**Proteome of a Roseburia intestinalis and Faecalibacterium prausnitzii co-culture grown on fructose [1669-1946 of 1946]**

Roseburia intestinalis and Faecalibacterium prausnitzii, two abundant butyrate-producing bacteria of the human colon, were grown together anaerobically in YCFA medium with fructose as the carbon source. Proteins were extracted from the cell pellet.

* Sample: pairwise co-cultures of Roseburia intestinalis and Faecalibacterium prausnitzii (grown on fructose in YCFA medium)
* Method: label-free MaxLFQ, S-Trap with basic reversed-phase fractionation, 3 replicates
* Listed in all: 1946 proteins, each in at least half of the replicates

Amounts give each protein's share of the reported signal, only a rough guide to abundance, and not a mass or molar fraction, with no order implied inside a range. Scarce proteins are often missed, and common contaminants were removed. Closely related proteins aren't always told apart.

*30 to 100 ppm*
* WP_005920841.1, DUF4869 domain-containing protein from Faecalibacterium prausnitzii
* WP_005922666.1, ThiF family adenylyltransferase from Faecalibacterium prausnitzii
* WP_005928437.1, chorismate synthase from Faecalibacterium prausnitzii
* WP_005928711.1, phosphoenolpyruvate--protein phosphotransferase from Faecalibacterium prausnitzii
* WP_005928948.1, site-specific DNA-methyltransferase from Faecalibacterium prausnitzii
* WP_005929310.1, NAD(P)/FAD-dependent oxidoreductase from Faecalibacterium prausnitzii
* WP_005929838.1, protease Lon-related BREX system protein BrxL from Faecalibacterium prausnitzii
* WP_005929841.1, BREX-1 system phosphatase PglZ type A from Faecalibacterium prausnitzii
* WP_005931522.1, hypothetical protein from Faecalibacterium prausnitzii
* WP_005931664.1, ABC transporter substrate-binding protein from Faecalibacterium prausnitzii
* WP_005931854.1, replicative DNA helicase from Faecalibacterium prausnitzii
* WP_005932263.1, NAD(P)H-hydrate dehydratase from Faecalibacterium prausnitzii
* WP_005932868.1, ABC-F family ATP-binding cassette domain-containing protein from Faecalibacterium prausnitzii
* WP_005934351.1, ribonuclease HII from Faecalibacterium prausnitzii
* WP_005934415.1, hypothetical protein from Faecalibacterium prausnitzii
* WP_005934979.1, cobyric acid synthase from Faecalibacterium prausnitzii
* WP_005935722.1, TrkA family potassium uptake protein from Faecalibacterium prausnitzii
* WP_005936070.1, SAM-dependent DNA methyltransferase from Faecalibacterium prausnitzii
* WP_005936287.1, hypothetical protein from Faecalibacterium prausnitzii
* WP_005936434.1, hypothetical protein from Faecalibacterium prausnitzii
* WP_006855460.1, ABC-F family ATP-binding cassette domain-containing protein from Roseburia intestinalis
* WP_006855620.1, alpha/beta hydrolase from Roseburia intestinalis
* WP_006855746.1, UDP-4-amino-4,6-dideoxy-N-acetyl-beta-L-altrosamine transaminase from Roseburia intestinalis
* WP_006856080.1, TIGR03960 family B12-binding radical SAM protein from Roseburia intestinalis
* WP_006856207.1, low specificity L-threonine aldolase from Roseburia intestinalis
* WP_006856293.1, HD-GYP domain-containing protein from Roseburia intestinalis
* WP_006856353.1, hydrogenase maturation factor from Roseburia intestinalis
* WP_006856487.1, peptidyl-prolyl cis-trans isomerase from Roseburia intestinalis
* WP_006856685.1, sugar transferase from Roseburia intestinalis
* WP_006856730.1, metal-dependent protein hydrolase from Roseburia intestinalis
* WP_006856794.1, glycoside hydrolase family 125 protein from Roseburia intestinalis
* WP_006856983.1, tRNA guanosine(34) transglycosylase Tgt from Roseburia intestinalis
* WP_006857935.1, alpha/beta hydrolase from Roseburia intestinalis
* WP_006857948.1, putative manganese-dependent inorganic diphosphatase from Roseburia intestinalis
* WP_006858277.1, reducing end xylose-releasing exo-oligoxylanase from Roseburia intestinalis
* WP_006858308.1, molybdopterin dehydrogenase from Roseburia intestinalis
* WP_006858558.1, LTA synthase family protein from Roseburia intestinalis
* WP_006858559.1, hypothetical protein from Roseburia intestinalis
* WP_006859168.1, EAL domain-containing protein from Roseburia intestinalis
* WP_006859670.1, hypothetical protein from Roseburia intestinalis
* WP_015560597.1, Cell division protein FtsI/penicillin-binding protein 2 from Roseburia intestinalis
* WP_015561231.1, NAD(+) synthase from Roseburia intestinalis
* WP_035393431.1, glycosyltransferase from Faecalibacterium prausnitzii
* WP_035393706.1, HAD family phosphatase from Faecalibacterium prausnitzii
* WP_035393710.1, tRNA (adenosine(37)-N6)-threonylcarbamoyltransferase complex ATPase subunit type 1 TsaE from Faecalibacterium prausnitzii
* WP_035394030.1, glycosyltransferase family 4 protein from Faecalibacterium prausnitzii
* WP_035394059.1, selenide, water dikinase SelD from Faecalibacterium prausnitzii
* WP_035394907.1, ACT domain-containing protein from Faecalibacterium prausnitzii
* WP_044998618.1, GGDEF and EAL domain-containing protein from Roseburia intestinalis
* WP_044998799.1, diguanylate cyclase from Roseburia intestinalis
* WP_044998864.1, glycosyltransferase from Roseburia intestinalis
* WP_044999027.1, glycosyltransferase family 2 protein from Roseburia intestinalis
* WP_082210771.1, collagen-like protein from Faecalibacterium prausnitzii
* WP_099357213.1, rod shape-determining protein MreC from Faecalibacterium prausnitzii
* WP_099357291.1, MBL fold metallo-hydrolase from Faecalibacterium prausnitzii
* WP_134523358.1, hypothetical protein from Roseburia intestinalis
* WP_134523498.1, ATP-binding protein from Roseburia intestinalis

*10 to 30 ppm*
* WP_005928412.1, type I pullulanase from Faecalibacterium prausnitzii
* WP_005928416.1, AAA family ATPase from Faecalibacterium prausnitzii
* WP_005928434.1, shikimate kinase from Faecalibacterium prausnitzii
* WP_005928458.1, hypothetical protein from Faecalibacterium prausnitzii
* WP_005929228.1, LysR family transcriptional regulator from Faecalibacterium prausnitzii
* WP_005929305.1, 1-acyl-sn-glycerol-3-phosphate acyltransferase from Faecalibacterium prausnitzii
* WP_005929354.1, ATP-binding protein from Faecalibacterium prausnitzii
* WP_005929355.1, threonine ammonia-lyase from Faecalibacterium prausnitzii
* WP_005929370.1, type II toxin-antitoxin system RelE/ParE family toxin from Faecalibacterium prausnitzii
* WP_005929602.1, DUF3048 domain-containing protein from Faecalibacterium prausnitzii
* WP_005929740.1, M23 family metallopeptidase from Faecalibacterium prausnitzii
* WP_005929893.1, hypothetical protein from Faecalibacterium prausnitzii
* WP_005929900.1, glycosyltransferase from Faecalibacterium prausnitzii
* WP_005930014.1, hypothetical protein from Faecalibacterium prausnitzii
* WP_005930084.1, glycoside hydrolase family 2 from Faecalibacterium prausnitzii
* WP_005930092.1, J domain-containing protein from Faecalibacterium prausnitzii
* WP_005930401.1, bifunctional diguanylate cyclase/phosphodiesterase from Faecalibacterium prausnitzii
* WP_005930570.1, DNA primase from Faecalibacterium prausnitzii
* WP_005930573.1, deoxyguanosinetriphosphate triphosphohydrolase from Faecalibacterium prausnitzii
* WP_005930583.1, DUF4300 family protein from Faecalibacterium prausnitzii
* WP_005930953.1, DNA recombination protein RmuC from Faecalibacterium prausnitzii
* WP_005931215.1, hypothetical protein from Faecalibacterium prausnitzii
* WP_005931218.1, D-alanyl-D-alanine carboxypeptidase from Faecalibacterium prausnitzii
* WP_005931758.1, type III pantothenate kinase from Faecalibacterium prausnitzii
* WP_005931836.1, hypothetical protein from Faecalibacterium prausnitzii
* WP_005932362.1, peptidase from Faecalibacterium prausnitzii
* WP_005932777.1, DUF4364 family protein from Faecalibacterium prausnitzii
* WP_005932782.1, dephospho-CoA kinase from Faecalibacterium prausnitzii
* WP_005932827.1, tRNA 2-thiocytidine(32) synthetase TtcA from Faecalibacterium prausnitzii
* WP_005932953.1, glycerol-3-phosphate 1-O-acyltransferase PlsY from Faecalibacterium prausnitzii
* WP_005932966.1, 1,3-beta-galactosyl-N-acetylhexosamine phosphorylase from Faecalibacterium prausnitzii
* WP_005933115.1, 23S rRNA (pseudouridine(1915)-N(3))-methyltransferase RlmH from Faecalibacterium prausnitzii
* WP_005933136.1, riboflavin biosynthesis protein RibF from Faecalibacterium prausnitzii
* WP_005933163.1, HlyD family efflux transporter periplasmic adaptor subunit from Faecalibacterium prausnitzii
* WP_005933418.1, TIGR00159 family protein from Faecalibacterium prausnitzii
* WP_005933519.1, LacI family transcriptional regulator from Faecalibacterium prausnitzii
* WP_005933713.1, ABC transporter ATP-binding protein from Faecalibacterium prausnitzii
* WP_005934047.1, redox-active protein from Faecalibacterium prausnitzii
* WP_005934245.1, Gfo/Idh/MocA family oxidoreductase from Faecalibacterium prausnitzii
* WP_005934311.1, DNA polymerase III subunit alpha from Faecalibacterium prausnitzii
* WP_005934334.1, transcriptional repressor NrdR from Faecalibacterium prausnitzii
* WP_005934336.1, protein translocase subunit SecF from Faecalibacterium prausnitzii
* WP_005934378.1, hypothetical protein from Faecalibacterium prausnitzii
* WP_005934566.1, hypothetical protein from Faecalibacterium prausnitzii
* WP_005934595.1, restriction endonuclease EcoRI from Faecalibacterium prausnitzii
* WP_005934652.1, GNAT family N-acetyltransferase from Faecalibacterium prausnitzii
* WP_005934670.1, GGDEF domain-containing protein from Faecalibacterium prausnitzii
* WP_005934691.1, methyltransferase domain-containing protein from Faecalibacterium prausnitzii
* WP_005934699.1, ribulose-phosphate 3-epimerase from Faecalibacterium prausnitzii
* WP_005934713.1, putative ABC transporter permease from Faecalibacterium prausnitzii
* WP_005934728.1, chloride channel protein from Faecalibacterium prausnitzii
* WP_005934849.1, anaerobic ribonucleoside-triphosphate reductase activating protein from Faecalibacterium prausnitzii
* WP_005934859.1, hypothetical protein from Faecalibacterium prausnitzii
* WP_005934861.1, tRNA pseudouridine(38-40) synthase TruA from Faecalibacterium prausnitzii
* WP_005934862.1, energy-coupling factor transporter transmembrane protein EcfT from Faecalibacterium prausnitzii
* WP_005934877.1, LysR family transcriptional regulator from Faecalibacterium prausnitzii
* WP_005934961.1, glycosyltransferase from Faecalibacterium prausnitzii
* WP_005934978.1, precorrin-8X methylmutase from Faecalibacterium prausnitzii
* WP_005934997.1, bifunctional cobalt-precorrin-7 (C(5))-methyltransferase/cobalt-precorrin-6B (C(15))-methyltransferase from Faecalibacterium prausnitzii
* WP_005935007.1, cobalamin biosynthesis protein CbiD from Faecalibacterium prausnitzii
* WP_005935026.1, FtsX-like permease family protein from Faecalibacterium prausnitzii
* WP_005935125.1, hypothetical protein from Faecalibacterium prausnitzii
* WP_005935129.1, D-alanyl-D-alanine carboxypeptidase from Faecalibacterium prausnitzii
* WP_005935133.1, ABC transporter permease from Faecalibacterium prausnitzii
* WP_005935135.1, ABC transporter ATP-binding protein from Faecalibacterium prausnitzii
* WP_005935139.1, hypothetical protein from Faecalibacterium prausnitzii
* WP_005935179.1, DUF896 domain-containing protein from Faecalibacterium prausnitzii
* WP_005935250.1, tRNA (N6-threonylcarbamoyladenosine(37)-N6)-methyltransferase TrmO from Faecalibacterium prausnitzii
* WP_005935348.1, LacI family transcriptional regulator from Faecalibacterium prausnitzii
* WP_005935355.1, carbohydrate ABC transporter permease from Faecalibacterium prausnitzii
* WP_005935624.1, SMC family ATPase from Faecalibacterium prausnitzii
* WP_005935632.1, hypothetical protein from Faecalibacterium prausnitzii
* WP_005935684.1, hypothetical protein from Faecalibacterium prausnitzii
* WP_005935909.1, hypothetical protein from Faecalibacterium prausnitzii
* WP_005936124.1, DEAD/DEAH box helicase from Faecalibacterium prausnitzii
* WP_005936225.1, hypothetical protein from Faecalibacterium prausnitzii
* WP_005936366.1, cardiolipin synthase from Faecalibacterium prausnitzii
* WP_005936586.1, hypothetical protein from Faecalibacterium prausnitzii
* WP_006855224.1, P-II family nitrogen regulator from Roseburia intestinalis
* WP_006855387.1, hypothetical protein from Roseburia intestinalis
* WP_006855398.1, bifunctional metallophosphatase/5'-nucleotidase from Roseburia intestinalis
* WP_006855572.1, RNA methyltransferase from Roseburia intestinalis
* WP_006855599.1, SGNH/GDSL hydrolase family protein from Roseburia intestinalis
* WP_006855683.1, efflux RND transporter periplasmic adaptor subunit from Roseburia intestinalis
* WP_006855717.1, class I SAM-dependent RNA methyltransferase from Roseburia intestinalis
* WP_006855756.1, flagellar filament capping protein FliD from Roseburia intestinalis
* WP_006855807.1, fibronectin type III domain-containing protein from Roseburia intestinalis
* WP_006855811.1 from Roseburia intestinalis
* WP_006855826.1, sugar kinase from Roseburia intestinalis
* WP_006855839.1, polysaccharide deacetylase family protein from Roseburia intestinalis
* WP_006855871.1, replication-associated recombination protein A from Roseburia intestinalis
* WP_006855878.1, undecaprenyl-phosphate glucose phosphotransferase from Roseburia intestinalis
* WP_006855894.1, asparagine synthase (glutamine-hydrolyzing) from Roseburia intestinalis
* WP_006855904.1, hypothetical protein from Roseburia intestinalis
* WP_006855966.1, Holliday junction branch migration DNA helicase RuvB from Roseburia intestinalis
* WP_006855968.1, U32 family peptidase from Roseburia intestinalis
* WP_006856037.1, fibronectin/fibrinogen-binding protein from Roseburia intestinalis
* WP_006856130.1, penicillin-binding protein 2 from Roseburia intestinalis
* WP_006856169.1, ABC transporter ATP-binding protein from Roseburia intestinalis
* WP_006856199.1, LacI family transcriptional regulator from Roseburia intestinalis
* WP_006856255.1, glycoside hydrolase family 2 protein from Roseburia intestinalis
* WP_006856277.1, UDP-N-acetylmuramate--L-alanine ligase from Roseburia intestinalis
* WP_006856343.1, hypothetical protein from Roseburia intestinalis
* WP_006856431.1, type I 3-dehydroquinate dehydratase from Roseburia intestinalis
* WP_006856456.1, hypothetical protein from Roseburia intestinalis
* WP_006856457.1, IS5-like element ISRin1 family transposase from Roseburia intestinalis
* WP_006856465.1, glycoside hydrolase family 43 protein from Roseburia intestinalis
* WP_006856507.1, HAD family hydrolase from Roseburia intestinalis
* WP_006856513.1, LacI family transcriptional regulator from Roseburia intestinalis
* WP_006856533.1, arabinosidase from Roseburia intestinalis
* WP_006856605.1, 16S rRNA (cytidine(1402)-2'-O)-methyltransferase from Roseburia intestinalis
* WP_006856633.1, DHH family phosphoesterase from Roseburia intestinalis
* WP_006856655.1, polysaccharide biosynthesis protein from Roseburia intestinalis
* WP_006856680.1, glycosyltransferase family 4 protein from Roseburia intestinalis
* WP_006856731.1, methyl-accepting chemotaxis protein from Roseburia intestinalis
* WP_006856801.1, family 20 glycosylhydrolase from Roseburia intestinalis
* WP_006856857.1, response regulator from Roseburia intestinalis
* WP_006856975.1, HlyC/CorC family transporter from Roseburia intestinalis
* WP_006857001.1, hypothetical protein from Roseburia intestinalis
* WP_006857015.1, 4-hydroxy-tetrahydrodipicolinate reductase from Roseburia intestinalis
* WP_006857082.1, 16S rRNA (adenine(1518)-N(6)/adenine(1519)-N(6))-dimethyltransferase RsmA from Roseburia intestinalis
* WP_006857088.1, fibronectin type III domain-containing protein from Roseburia intestinalis
* WP_006857143.1, Cof-type HAD-IIB family hydrolase from Roseburia intestinalis
* WP_006857201.1, response regulator from Roseburia intestinalis
* WP_006857202.1, DegV family EDD domain-containing protein from Roseburia intestinalis
* WP_006857307.1, cation transporter from Roseburia intestinalis
* WP_006857308.1, hybrid sensor histidine kinase/response regulator from Roseburia intestinalis
* WP_006857354.1, NAD(P)-dependent oxidoreductase from Roseburia intestinalis
* WP_006857414.1, beta-glucosidase BglX from Roseburia intestinalis
* WP_006857493.1, hypothetical protein from Roseburia intestinalis
* WP_006857656.1, GGDEF domain-containing protein from Roseburia intestinalis
* WP_006857712.1, uridine kinase from Roseburia intestinalis
* WP_006857726.1, Gfo/Idh/MocA family oxidoreductase from Roseburia intestinalis
* WP_006857733.1, ABC transporter ATP-binding protein from Roseburia intestinalis
* WP_006857734.1, hypothetical protein from Roseburia intestinalis
* WP_006857742.1, tRNA uridine-5-carboxymethylaminomethyl(34) synthesis GTPase MnmE from Roseburia intestinalis
* WP_006857764.1, amino acid ABC transporter permease from Roseburia intestinalis
* WP_006857822.1, DUF2974 domain-containing protein from Roseburia intestinalis
* WP_006857872.1, magnesium transporter CorA family protein from Roseburia intestinalis
* WP_006857875.1, thiamine phosphate synthase from Roseburia intestinalis
* WP_006857881.1, class II aldolase/adducin family protein from Roseburia intestinalis
* WP_006857951.1, HPr family phosphocarrier protein from Roseburia intestinalis
* WP_006857959.1, polysaccharide deacetylase family protein from Roseburia intestinalis
* WP_006858057.1, bifunctional riboflavin kinase/FAD synthetase from Roseburia intestinalis
* WP_006858187.1, hypothetical protein from Roseburia intestinalis
* WP_006858256.1, 23S rRNA (uracil(1939)-C(5))-methyltransferase RlmD from Roseburia intestinalis
* WP_006858313.1, PhoH family protein from Roseburia intestinalis
* WP_006858583.1, serine O-acetyltransferase from Roseburia intestinalis
* WP_006858597.1, AAA family ATPase from Roseburia intestinalis
* WP_006858600.1, alanyl-tRNA editing protein from Roseburia intestinalis
* WP_006858624.1, hypothetical protein from Roseburia intestinalis
* WP_006858715.1, hypothetical protein from Roseburia intestinalis
* WP_006858796.1, extracellular solute-binding protein from Roseburia intestinalis
* WP_006858884.1, response regulator from Roseburia intestinalis
* WP_006858894.1, hypothetical protein from Roseburia intestinalis
* WP_006858918.1, hypothetical protein from Roseburia intestinalis
* WP_006859002.1, 23S rRNA (uracil(1939)-C(5))-methyltransferase RlmD from Roseburia intestinalis
* WP_006859082.1, DNA topoisomerase 4 subunit A from Roseburia intestinalis
* WP_006859153.1, methionyl-tRNA formyltransferase from Roseburia intestinalis
* WP_006859169.1, methyltransferase from Roseburia intestinalis
* WP_006859347.1, GntR family transcriptional regulator from Roseburia intestinalis
* WP_006859372.1, ATP-binding protein from Roseburia intestinalis
* WP_006859692.1, SMI1/KNR4 family protein from Roseburia intestinalis
* WP_015520268.1, two-component sensor histidine kinase from Roseburia intestinalis
* WP_015560648.1, homoserine O-succinyltransferase from Roseburia intestinalis
* WP_022112671.1, TIGR00159 family protein from Roseburia intestinalis
* WP_022113005.1, redox-sensing transcriptional repressor Rex from Roseburia intestinalis
* WP_035393287.1, exodeoxyribonuclease III from Faecalibacterium prausnitzii
* WP_035393323.1, 23S rRNA (uracil(1939)-C(5))-methyltransferase RlmD from Faecalibacterium prausnitzii
* WP_035393704.1, GntR family transcriptional regulator from Faecalibacterium prausnitzii
* WP_035393721.1, DNA cytosine methyltransferase from Faecalibacterium prausnitzii
* WP_035393724.1, DNA translocase FtsK from Faecalibacterium prausnitzii
* WP_035393752.1, ketopantoate reductase family protein from Faecalibacterium prausnitzii
* WP_035393769.1, MoxR family ATPase from Faecalibacterium prausnitzii
* WP_035394050.1, oleate hydratase from Faecalibacterium prausnitzii
* WP_035394076.1, acyl-ACP thioesterase from Faecalibacterium prausnitzii
* WP_035394168.1, tRNA pseudouridine(55) synthase TruB from Faecalibacterium prausnitzii
* WP_035394632.1, sodium-dependent transporter from Faecalibacterium prausnitzii
* WP_035394656.1, ATP-dependent DNA helicase from Faecalibacterium prausnitzii
* WP_035394800.1, BMP family ABC transporter substrate-binding protein from Faecalibacterium prausnitzii
* WP_035395016.1, fructose-bisphosphatase class III from Faecalibacterium prausnitzii
* WP_035395023.1, ABC transporter ATP-binding protein from Faecalibacterium prausnitzii
* WP_044998431.1, nucleoid-associated protein from Roseburia intestinalis
* WP_044998453.1, substrate-binding domain-containing protein from Roseburia intestinalis
* WP_044998456.1, DeoR/GlpR transcriptional regulator from Roseburia intestinalis
* WP_044998494.1, type II CRISPR RNA-guided endonuclease Cas9 from Roseburia intestinalis
* WP_044998681.1, ABC transporter substrate-binding protein from Roseburia intestinalis
* WP_044998696.1, YicC family protein from Roseburia intestinalis
* WP_044998786.1, DUF87 domain-containing protein from Roseburia intestinalis
* WP_044998801.1, MMPL family transporter from Roseburia intestinalis
* WP_044998810.1, family 43 glycosylhydrolase from Roseburia intestinalis
* WP_044998813.1, mannonate dehydratase from Roseburia intestinalis
* WP_044999400.1, pyridoxal phosphate-dependent aminotransferase from Roseburia intestinalis
* WP_044999456.1, chromosome segregation protein SMC from Roseburia intestinalis
* WP_044999537.1, ribosome biogenesis GTPase YlqF from Roseburia intestinalis
* WP_044999612.1, RNA methyltransferase from Roseburia intestinalis
* WP_050762769.1, MATE family efflux transporter from Faecalibacterium prausnitzii
* WP_055194360.1, ribonuclease R from Roseburia intestinalis
* WP_082241371.1 from Roseburia intestinalis
* WP_097770875.1, tRNA dihydrouridine synthase DusB from Faecalibacterium prausnitzii
* WP_097771954.1, RNase adapter RapZ from Faecalibacterium prausnitzii
* WP_097771955.1, 2-dehydropantoate 2-reductase from Faecalibacterium prausnitzii
* WP_097773098.1, ParB/RepB/Spo0J family partition protein from Faecalibacterium prausnitzii
* WP_099357191.1, xanthine dehydrogenase from Faecalibacterium prausnitzii
* WP_099357195.1, response regulator transcription factor from Faecalibacterium prausnitzii
* WP_099357225.1, hypothetical protein from Faecalibacterium prausnitzii
* WP_099357237.1, chromosome segregation protein SMC from Faecalibacterium prausnitzii
* WP_099357289.1, LuxR family transcriptional regulator from Faecalibacterium prausnitzii
* WP_099357306.1, excinuclease ABC subunit UvrA from Faecalibacterium prausnitzii
* WP_118412774.1, YihA family ribosome biogenesis GTP-binding protein from Roseburia intestinalis
* WP_118413036.1, excinuclease ABC subunit UvrB from Roseburia intestinalis
* WP_118772510.1, 23S rRNA (adenine(2503)-C(2))-methyltransferase RlmN from Roseburia intestinalis
* WP_134523214.1, alpha-xylosidase from Roseburia intestinalis
* WP_134523323.1, cadmium-translocating P-type ATPase from Roseburia intestinalis
* WP_134523330.1, AAA family ATPase from Roseburia intestinalis
* WP_134523401.1, ribonuclease HII from Roseburia intestinalis

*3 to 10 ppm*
* WP_005929521.1, DEAD/DEAH box helicase family protein from Faecalibacterium prausnitzii
* WP_006856678.1, glycosyltransferase from Roseburia intestinalis
* WP_006856813.1, dinitrogenase iron-molybdenum cofactor biosynthesis protein from Roseburia intestinalis
* WP_006858762.1, extracellular solute-binding protein from Roseburia intestinalis
* WP_082210792.1, DNA repair protein RadA from Faecalibacterium prausnitzii